# Proteins captured by a biotinylated OTULIN activity-based probe from human Jurkat T-cell lysates

OTULIN is a deubiquitinase that cuts linear (Met1-linked) ubiquitin chains made by the LUBAC complex. A biotinylated diubiquitin-based activity probe that attaches covalently to active OTULIN was added to ATP-depleted Jurkat T-cell lysates and pulled down on streptavidin beads. The comparison is with streptavidin pull-downs run without the probe. ATP was depleted so that E1 enzymes could not load the probe onto ubiquitin chains.

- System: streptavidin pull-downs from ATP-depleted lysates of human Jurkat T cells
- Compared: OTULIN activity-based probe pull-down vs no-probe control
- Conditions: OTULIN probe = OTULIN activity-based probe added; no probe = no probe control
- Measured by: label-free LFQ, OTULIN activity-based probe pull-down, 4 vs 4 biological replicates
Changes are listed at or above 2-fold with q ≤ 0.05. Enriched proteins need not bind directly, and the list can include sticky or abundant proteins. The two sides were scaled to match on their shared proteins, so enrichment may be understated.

Of 786 proteins compared, 14 were enriched.

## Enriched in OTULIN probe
- VCP Transitional endoplasmic reticulum ATPase [P55072]  9.5-fold, 4/4 agree, q=0.02
- WRNIP1 ATPase WRNIP1 [Q96S55]  8.1-fold, 4/4 agree, q=0.03
- PCMT1 Protein-L-isoaspartate(D-aspartate) O-methyltransferase [P22061]  3.7-fold, 4/4 agree, q=0.02

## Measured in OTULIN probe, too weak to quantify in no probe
- UCHL3 Ubiquitin carboxyl-terminal hydrolase isozyme L3 [P15374]  4/4 replicates
- OTULIN Ubiquitin thioesterase otulin [Q96BN8]  4/4 replicates
- BRAP BRCA1-associated protein [Q7Z569]  4/4 replicates
- HDAC6 Protein deacetylase HDAC6 [Q9UBN7]  4/4 replicates
- SNX27 Sorting nexin-27 [Q96L92]  4/4 replicates
- NEDD8 Ubiquitin-like protein NEDD8 [Q15843]  4/4 replicates
- USP3 Ubiquitin carboxyl-terminal hydrolase 3 [Q9Y6I4]  4/4 replicates
- RNF31 E3 ubiquitin-protein ligase RNF31 [Q96EP0]  4/4 replicates
- NUB1 NEDD8 ultimate buster 1 [Q9Y5A7]  4/4 replicates
- NSFL1C NSFL1 cofactor p47 [Q9UNZ2]  4/4 replicates
- FAF2 FAS-associated factor 2 [Q96CS3]  4/4 replicates

Most enriched proteins are part of the ubiquitin system: the deubiquitinases UCHL3 and USP3, the LUBAC catalytic subunit HOIP (RNF31), NEDD8 and NUB1, and the p97/VCP segregase with its cofactors p47 (NSFL1C) and FAF2. Proteins with ubiquitin-binding domains such as HDAC6 and WRNIP1 are also enriched. Many of these can bind the ubiquitin probe directly rather than through OTULIN. Sorting nexin-27 (SNX27), a retromer adaptor, has no established link to ubiquitin.